CWC27 – Peptidyl-prolyl isomerase CWC27 in Saccharomyces cerevisiae

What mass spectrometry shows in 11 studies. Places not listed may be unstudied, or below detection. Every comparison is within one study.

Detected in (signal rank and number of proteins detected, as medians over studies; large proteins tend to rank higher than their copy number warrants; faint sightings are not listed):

  cultured cells — rank 2400 of 3700 (7 studies, 1400 to 2900)

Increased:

  chromatin fraction of alpha-factor G1-arrested Saccharomyces cerevisiae cells; Zeocin vs untreated, in wild-type cells: 1.4x (n=3)

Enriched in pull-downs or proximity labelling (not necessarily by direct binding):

  streptavidin pull-downs of desthiobiotin-labeled proteins from Saccharomyces cerevisiae cells; DestniID-Odc1 proximity labeling vs empty-vector control: quantified only in DestniID-Odc1 (n=3)

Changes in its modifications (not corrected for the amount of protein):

  T251 phosphorylation (Q02770): Saccharomyces cerevisiae cells grown in SD medium; 8 days of starvation vs exponential growth, both untreated: quantified only in day 8 untreated (n=3)
  T251 phosphorylation (Q02770): Saccharomyces cerevisiae wild-type cells grown in synthetic dextrose complete medium; nitrogen starvation vs exponential growth, wild type: 4.6x lower (n=6)